hspa8 – Heat shock cognate 71 kDa protein in Danio rerio

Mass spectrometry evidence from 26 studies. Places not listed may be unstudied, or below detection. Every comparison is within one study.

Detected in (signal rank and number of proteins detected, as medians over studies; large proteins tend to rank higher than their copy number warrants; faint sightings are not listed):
- PAC2 cells	#13 of 6400 (1 study)
- retina	#13 of 1300 (1 study)
- testis	#14 of 1100 (1 study)
- larva	#26 of 3700 (2 studies, 17 to 36)
- brain	#13 of 800 (1 study)
- sperm	#40 of 4700 (1 study)
- atrium	#59 of 5300 (1 study)
- embryo	#43 of 2700 (4 studies, 15 to 270)
- endothelial cells	#38 of 2000 (1 study)
- ventricle	#93 of 5000 (1 study)
- eye	#68 of 1700 (2 studies, 56 to 80)
- liver	#140 of 5200 (1 study)
- larval trunk	#150 of 5700 (1 study)
- medulla oblongata	#50 of 580 (1 study)
- telencephalon	#59 of 700 (1 study)
- tectum and habenula	#63 of 720 (1 study)
- heart atrium	#79 of 830 (1 study)
- heart	#120 of 1200 (1 study)
- gastrointestinal tract	#160 of 1700 (1 study)
- gut	#88 of 480 (1 study)
- heart ventricle	#100 of 440 (1 study)

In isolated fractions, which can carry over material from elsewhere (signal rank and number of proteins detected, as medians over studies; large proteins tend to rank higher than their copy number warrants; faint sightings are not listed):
- retina photoreceptors, outer segments	#52 of 1000 (1 study)
- skeletal muscle, mitochondria	#140 of 1100 (1 study)
- lens, cortex	#190 of 1600 (1 study)
- brain, myelin	#100 of 480 (1 study)
- lens, nucleus	#220 of 1500 (1 study)